**Homo sapiens MARK3, MAP/microtubule affinity-regulating kinase 3 [P27448] (entries 1 to 268 of 536)**

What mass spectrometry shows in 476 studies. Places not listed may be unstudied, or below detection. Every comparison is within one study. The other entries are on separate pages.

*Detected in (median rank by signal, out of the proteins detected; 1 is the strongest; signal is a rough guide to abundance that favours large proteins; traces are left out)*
• head and neck squamous cell carcinoma tumor — #790 of 9200 (1 study)
• MAST109 cells — #1000 of 8700 (1 study)
• KCNR cells — #1000 of 8700 (1 study)
• Mast97 cells — #1200 of 8700 (1 study)
• HFFF2 cells (Homo sapiens with Human betaherpesvirus 5) — #1200 of 6800 (1 study)
• neural progenitor cells — #1400 of 7500 (2 studies, 79 to 2700)
• induced neurons — #1400 of 7600 (3 studies, 1200 to 1500)
• GSC456 glioblastoma stem cells — #1400 of 7000 (1 study)
• MRC-5 cells (Homo sapiens with Simian adenovirus Y25 with Severe acute respiratory syndrome coronavirus 2) — #1300 of 5900 (1 study)
• LM2 cells — #1600 of 7400 (1 study)
• MRC-5 cells — #1400 of 5900 (1 study)
• HFFF2 cells — #1600 of 6700 (1 study)
• Purkinje cells — #1100 of 3400 (1 study)
• blood — #1100 of 3400 (1 study)
• MEL202 R625G-DEG cells — #1800 of 7900 (1 study)
• urothelial cells — #1800 of 7500 (1 study)
• urothelial cells (Homo sapiens with BK polyomavirus) — #1800 of 7500 (1 study)
• iPSC-derived neural cells — #1900 of 8300 (1 study)
• CD8+ T cells — #1000 of 2600 (1 study)
• iPSC-derived neuronal cells — #2000 of 7600 (1 study)
• TIG-3 cells — #1900 of 6700 (1 study)
• T2 cells — #1600 of 4700 (1 study)
• D283 Med cells — #2400 of 9600 (1 study)
• PNT1A cells — #1800 of 5300 (1 study)
• cerebral organoids — #1900 of 6100 (6 studies, 1500 to 3300)
• white matter — #2000 of 6900 (1 study)
• RKO cells — #2100 of 7000 (5 studies, 1200 to 3600)
• NCI-H660 cells — #2400 of 9500 (1 study)
• embryoid bodies — #2200 of 7200 (1 study)
• CD4+ T cells — #2200 of 7700 (3 studies, 1300 to 5100)
• iPSC-derived cortical neurons — #1900 of 5500 (2 studies, 700 to 3100)
• vertebra — #1900 of 5700 (1 study)
• iPSC-derived neurons — #2200 of 6900 (5 studies, 1000 to 2700)
• NCI-H929 cells — #2400 of 8500 (1 study)
• cortical organoids — #1800 of 4900 (4 studies, 790 to 2300)
• OECM-1 cells — #2200 of 6700 (1 study)
• bone marrow reticulocytes — #1100 of 1700 (1 study)
• vertebra bone marrow — #2000 of 5400 (1 study)
• blood platelets — #1700 of 4100 (1 study)
• renal proximal tubular epithelial cells (Homo sapiens with BK polyomavirus) — #2300 of 7500 (1 study)
• iPSC-derived astrocytes (Homo sapiens with JC polyomavirus) — #2400 of 7600 (1 study)
• JJN-3 cells — #2500 of 8400 (1 study)
• T cells — #2000 of 5300 (2 studies, 860 to 3200)
• renal proximal tubular epithelial cells — #2400 of 7500 (1 study)
• H1299 cells — #2400 of 7500 (2 studies, 1700 to 3200)
• MFM223 and MDA-MB-231 cells — #2400 of 6900 (1 study)
• foreskin fibroblasts — #2400 of 7200 (1 study)
• glioma stem cells — #2700 of 8500 (2 studies, 2000 to 3300)
• kidney tubular epithelial cells — #2800 of 9200 (1 study)
• MCF7 and T47D cells — #2500 of 7400 (1 study)
• 1321N1 cells — #3100 of 11000 (1 study)
• NALM-6 cells — #2700 of 8100 (1 study)
• brain organoids (Homo sapiens with Oropouche virus) — #2200 of 5200 (1 study)
• entorhinal cortex — #2100 of 4800 (1 study)
• WaGa cells (Homo sapiens with Merkel cell polyomavirus) — #1900 of 4200 (1 study)
• fibroblasts (Homo sapiens with Murine respirovirus) — #2600 of 7300 (1 study)
• cortical plate — #1600 of 2600 (1 study)
• NCI-H1568 cells — #2600 of 7200 (1 study)
• CA1 region of hippocampus — #2300 of 5300 (1 study)
• NBL-S cells — #1900 of 3900 (1 study)
• LNCaP AI cells — #2600 of 6700 (1 study)
• luminal progenitor cells — #2400 of 5800 (1 study)
• KBM-7 cells — #2800 of 7500 (1 study)
• SEM cells — #2900 of 8100 (1 study)
• HMC3 cells — #2900 of 8200 (1 study)
• skull bone marrow — #2100 of 4300 (1 study)
• aortic smooth muscle cells — #2400 of 5300 (1 study)
• CD4+ CAR-T cells — #2300 of 5100 (1 study)
• urothelial tumoroids — #2000 of 3800 (1 study)
• brain — #2200 of 4700 (3 studies, 1900 to 3800)
• trophectoderm-like cells — #3100 of 8600 (1 study)
• premotor cortex — #2000 of 3700 (1 study)
• fibroblasts — #2800 of 7300 (3 studies, 2700 to 4100)
• craniopharyngioma — #2400 of 5300 (1 study)
• HaCaT cells (Homo sapiens with Human alphaherpesvirus 1) — #2500 of 5800 (1 study)
• JeKo-1 cells — #2500 of 5500 (1 study)
• THP-1 macrophages — #2200 of 4400 (2 studies, 1200 to 3200)
• AGS cells — #2400 of 5300 (3 studies, 2200 to 3200)
• cerebral cortex — #2500 of 5500 (3 studies, 2400 to 3400)
• dorsolateral prefrontal cortex — #1800 of 2800 (1 study)
• K562 cells — #2900 of 7300 (13 studies, middle half 2400 to 4100)
• medulloblastoma tumor — #3100 of 8300 (1 study)
• hippocampal graft (Homo sapiens with Mus musculus) — #3000 of 7600 (1 study)
• cholangiocytes — #3000 of 7500 (1 study)
• pluripotent stem cell-derived neurons — #2200 of 4100 (1 study)
• testis — #2600 of 5700 (1 study)
• SCC13 cells — #2300 of 4400 (1 study)
• SK-N-BE(2) cells (Homo sapiens with Human alphaherpesvirus 3) — #2600 of 5600 (1 study)
• pelvis — #2600 of 5400 (1 study)
• BT40 cells — #2400 of 4600 (1 study)
• pelvis bone marrow — #2600 of 5500 (1 study)
• BxPC-3 cells — #2000 of 3400 (2 studies)
• HFFF-TERT fibroblasts (Homo sapiens with human cytomegalovirus) — #3000 of 7300 (1 study)
• HaCaT cells — #3200 of 8400 (3 studies, 2700 to 5200)
• midbrain organoids — #2800 of 6300 (1 study)
• prefrontal cortex — #3300 of 8500 (1 study)
• HCCLM3 cells — #2700 of 5800 (1 study)
• perirhinal cortex — #2500 of 4900 (1 study)
• naive pluripotent stem cells — #2400 of 4300 (1 study)
• WPMY-1 cells — #2000 of 3100 (1 study)
• neutrophils — #2600 of 5000 (1 study)
• HFFF-TERT fibroblasts (Homo sapiens with Human betaherpesvirus 5) — #3000 of 7000 (2 studies, 2900 to 3200)
• urothelial tumor cells — #2200 of 3700 (1 study)
• SH-SY5Y cells — #3300 of 8000 (10 studies, middle half 2000 to 3900)
• SiHa cells (Homo sapiens with Human papillomavirus type 16) — #2300 of 3900 (1 study)
• OCI-Ly1 cells — #3300 of 7900 (1 study)
• bronchial epithelial cells (Homo sapiens with Severe acute respiratory syndrome coronavirus 2) — #2700 of 5400 (1 study)
• tumor — #2900 of 6200 (1 study)
• skull — #2700 of 5100 (1 study)
• dermal fibroblasts — #2900 of 6200 (4 studies, 1700 to 4200)
• parietal cortex — #2300 of 3700 (1 study)
• T-REx-293 cells — #3100 of 7100 (2 studies, 2200 to 4100)
• neurons — #2800 of 5800 (1 study)
• fibroblasts (Homo sapiens with human cytomegalovirus) — #3000 of 6600 (1 study)
• SW480 and SW620 cells — #2300 of 3700 (1 study)
• MDA-MB-231 cells — #3000 of 6400 (7 studies, 810 to 5800)
• iPSC-derived midbrain dopaminergic neurons — #3100 of 6800 (2 studies, 1900 to 4300)
• temporal lobe — #2300 of 3800 (1 study)
• OVCAR-8 cells — #3100 of 6600 (1 study)
• bronchial epithelial cells — #2800 of 5500 (1 study)
• ARPE-19 cells — #3400 of 8300 (1 study)
• pluripotent stem cells — #2900 of 5600 (1 study)
• induced pluripotent stem cells — #3400 of 7800 (12 studies, middle half 2600 to 3900)
• OKF6/TERT1 cells — #2400 of 4100 (1 study)
• Hs 578T cells — #2900 of 5800 (1 study)
• SUM159PT cells — #3100 of 6400 (2 studies, 2300 to 3800)
• bronchial epithelial cells (Homo sapiens with Severe acute respiratory syndrome-related coronavirus) — #2800 of 5400 (1 study)
• hippocampus — #2500 of 4200 (3 studies, 2300 to 2600)
• JSQ-3 cells — #2200 of 3300 (1 study)
• LS180 cells — #4000 of 11000 (1 study)
• meninges — #2200 of 3100 (1 study)
• embryonic stem cells — #3500 of 8100 (4 studies, 2700 to 3900)
• BE(2)-C cells — #3400 of 7400 (1 study)
• occipital cortex — #2400 of 3800 (1 study)
• HEK293T cells (Homo sapiens with Severe acute respiratory syndrome coronavirus 2) — #2900 of 5200 (1 study)
• blastocyst — #3000 of 5800 (1 study)
• mesenchymal stem cells — #3400 of 7200 (2 studies, 2800 to 4000)
• THP-1 cells — #3100 of 6000 (2 studies, 2800 to 3300)
• granulosa cells — #3000 of 5700 (1 study)
• SCC61 cells — #2300 of 3300 (1 study)
• iPSC-derived midbrain progenitor cells — #3300 of 6700 (1 study)
• neural stem cells — #3700 of 8400 (2 studies, 3500 to 3800)
• HEK293 cells — #3400 of 7200 (21 studies, middle half 3100 to 4500)
• double-positive cells — #3100 of 5800 (1 study)
• Ishikawa cells — #3000 of 5400 (2 studies, 2700 to 3300)
• keratinocytes — #2700 of 4300 (1 study)
• TT cells — #3800 of 8100 (1 study)
• COR-L24 cells — #3800 of 8500 (1 study)
• pancreatic stroma — #3100 of 5300 (1 study)
• A549 cells (Homo sapiens with Simian adenovirus Y25 with Severe acute respiratory syndrome coronavirus 2) — #3400 of 6400 (1 study)
• cerebellum — #2600 of 3800 (1 study)
• medulloblastoma — #3700 of 7700 (2 studies, 3100 to 4300)
• telencephalic organoids — #3200 of 5900 (1 study)
• low-grade serous ovarian carcinoma cell lines — #3100 of 5500 (1 study)
• iPSC-derived retinal pigment epithelium — #3700 of 7600 (1 study)
• Kasumi-1 cells — #2700 of 4200 (1 study)
• A2780 cells — #3700 of 7600 (2 studies, 3200 to 4100)
• cardiac organoids — #2700 of 3900 (1 study)
• CD34+ hematopoietic stem/progenitor cells — #3500 of 7000 (1 study)
• PSN1 cells — #4000 of 8900 (1 study)
• SW1990 cells — #3600 of 7000 (1 study)
• Merkel cell carcinoma xenograft tumor (Homo sapiens with Mus musculus) — #4400 of 11000 (1 study)
• NB1 cells — #3900 of 8300 (2 studies, 2900 to 4900)
• iPSC-derived cardiomyocytes — #3500 of 6500 (3 studies, 3200 to 4100)
• lymphoma cell lines — #4100 of 9100 (1 study)
• blood neutrophils — #2700 of 4100 (3 studies, 1300 to 2800)
• iPSC-derived astrocytes — #3400 of 6100 (2 studies, 3300 to 3400)
• skin — #3000 of 4700 (1 study)
• nasal mucosa — #2700 of 4000 (1 study)
• SK-N-BE(2) cells — #3500 of 6600 (2 studies, 2800 to 4200)
• BT-20 cells — #3900 of 8100 (1 study)
• mesangial cells — #3600 of 6800 (1 study)
• soleus muscle — #3000 of 4700 (2 studies, 2400 to 3500)
• DKFZ-BT40 cells — #3300 of 5600 (1 study)
• skin fibroblasts — #3500 of 6500 (2 studies, 2700 to 4300)
• bladder cancer cell lines — #3000 of 4900 (1 study)
• prostate cancer cells — #4300 of 9600 (1 study)
• MCF-7 cells — #3700 of 7300 (14 studies, middle half 3000 to 4000)
• BT-474 cells — #3300 of 5800 (4 studies, 1900 to 4600)
• breast tumor — #3600 of 6700 (1 study)
• MIA PaCa-2 cells — #3400 of 6100 (5 studies, 1900 to 4200)
• iPSC-derived macrophages — #3700 of 7200 (2 studies, 3200 to 4300)
• pleura — #3300 of 5500 (1 study)
• Jurkat cells — #3700 of 6800 (9 studies, middle half 2200 to 3700)
• hepatic stellate cells — #3600 of 6400 (1 study)
• HCT116 cells — #3800 of 7200 (9 studies, middle half 3000 to 4100)
• MM.1S cells — #3600 of 6500 (2 studies, 2800 to 4400)
• SW480 cells — #4000 of 7900 (5 studies, 2300 to 5300)
• iPSC-derived endothelial cells — #3700 of 6700 (1 study)
• melanoma — #3900 of 7300 (1 study)
• HT-1080 cells — #4200 of 8500 (2 studies, 3700 to 4600)
• HT-29 cells — #4300 of 9100 (3 studies, 3400 to 6000)
• exocrine pancreas parenchyma — #3500 of 5900 (1 study)
• KYSE-270 cells — #4100 of 8300 (1 study)
• DLD-1 cells — #4300 of 8900 (3 studies, 3300 to 4800)
• HEK293T cells — #3600 of 6300 (18 studies, middle half 3000 to 4200)
• LX-2 cells — #3900 of 7300 (2 studies, 2800 to 5000)
• SET-2 cells — #3500 of 5900 (1 study)
• T47D cells — #3200 of 4800 (1 study)
• iPSC-derived cardiac cells — #3800 of 6800 (1 study)
• H460 cells — #3700 of 6500 (1 study)
• pancreatic neuroendocrine neoplasm — #3900 of 7000 (1 study)
• HUVEC — #4300 of 8500 (3 studies, 3900 to 5800)
• 293T cells — #4000 of 7600 (1 study)
• AC16 cells — #3700 of 6500 (2 studies, 3700 to 3800)
• MDA-MB-468 cells — #4800 of 11000 (1 study)
• 293T cells (Homo sapiens with Severe acute respiratory syndrome coronavirus 2) — #4000 of 7600 (1 study)
• A549-ACE2 cells — #3700 of 6300 (1 study)
• retinal pigment epithelium — #3900 of 7100 (1 study)
• bone marrow mesenchymal stem cells — #3900 of 7100 (1 study)
• SKOV3-IP1 cells — #3700 of 6300 (1 study)
• HAP1 cells — #3900 of 7100 (9 studies, middle half 3200 to 4100)
• pancreatic tumor — #4200 of 8200 (2 studies, 3700 to 4700)
• hTERT RPE-1 cells — #4100 of 7800 (2 studies, 3100 to 5100)
• metastatic pancreatic ductal adenocarcinoma tumor — #3900 of 7000 (1 study)
• PANC-1 cells — #4300 of 8400 (3 studies, 3100 to 5200)
• cultured cancer cells — #4300 of 8300 (1 study)
• 22Rv1 cells — #4000 of 7300 (1 study)
• osteosarcoma cells — #4000 of 7100 (1 study)
• T24 cells — #4100 of 7700 (2 studies, 3400 to 4900)
• A549-ACE2 cells (Homo sapiens with Severe acute respiratory syndrome coronavirus 2) — #3700 of 6300 (1 study)
• iPSC-derived myoblasts — #3600 of 5700 (1 study)
• MOLT-4 cells — #3500 of 5600 (2 studies, 3300 to 3700)
• N/TERT-1 keratinocytes — #3900 of 6900 (1 study)
• peripheral blood mononuclear cells — #3700 of 6100 (2 studies, 3200 to 4200)
• KM12L4a cells — #3600 of 5600 (1 study)
• proximal tubular epithelial cells — #3800 of 6400 (1 study)
• MD55A3 cells — #4100 of 7700 (1 study)
• OPM-2 cells — #4300 of 8100 (1 study)
• giant cell tumor of bone cells — #4000 of 7000 (1 study)
• LNCaP cells — #4200 of 7700 (2 studies, 4000 to 4300)
• BLM cells — #4200 of 7700 (1 study)
• lung — #4700 of 9800 (2 studies, 4300 to 5200)
• interventricular septum — #3500 of 5400 (1 study)
• liver sinusoidal endothelial cells — #4000 of 6800 (1 study)
• cancer cell lines — #4100 of 7300 (1 study)
• stem cell-derived cerebral organoids — #3600 of 5600 (1 study)
• SNU-423 cells — #4000 of 6600 (1 study)
• colon cancer cells — #3800 of 6100 (1 study)
• temporal cortex — #3600 of 5300 (1 study)
• Flp-In T-REx 293 cells — #4500 of 8300 (1 study)
• SW620 cells — #4000 of 6800 (3 studies, 3800 to 4500)
• mammary xenograft tumor (Homo sapiens with Mus musculus) — #4400 of 8100 (1 study)
• skin organoid epidermis — #4100 of 7100 (1 study)
• cervical squamous cell carcinoma cells — #3900 of 6300 (1 study)
• KG-1a cells — #3800 of 6000 (1 study)
• osteoblasts — #4200 of 7100 (1 study)
• colorectal cancer organoids — #3900 of 6300 (2 studies, 3600 to 4300)
• BJ-5ta cells — #4000 of 6400 (1 study)
• A549 cells — #4300 of 7400 (13 studies, middle half 3600 to 5000)
• placenta barrier model — #4200 of 7000 (1 study)
• U937 cells — #4300 of 7300 (1 study)
• PC-3 cells — #4400 of 7500 (5 studies, 3600 to 4900)
• bone marrow mesenchymal stromal cells — #3900 of 5800 (1 study)
• glioblastoma cells — #4700 of 8700 (2 studies, 4400 to 5000)
• A673 cells — #3900 of 5900 (2 studies, 3400 to 4300)
• leukemic stem/progenitor cells — #4500 of 7800 (1 study)
• LP-1 cells — #4600 of 8100 (1 study)
• esophagus — #3900 of 5900 (2 studies, 3600 to 4200)
• UT-7 cells — #3900 of 5900 (1 study)
• KG-1 cells — #4000 of 6000 (1 study)
• SK-MEL-28 cells — #5300 of 11000 (1 study)
• enteroids — #4100 of 6300 (1 study)
• KM12SM cells — #4200 of 6700 (1 study)
• Huh7 cells (Homo sapiens with MERS coronavirus) — #4200 of 6900 (1 study)
• Huh7 cells (Homo sapiens with Severe acute respiratory syndrome coronavirus 2) — #4500 of 7600 (1 study)
• BT-549 cells — #4500 of 7500 (1 study)
• ovarian tumor — #4600 of 8100 (2 studies, 3800 to 5400)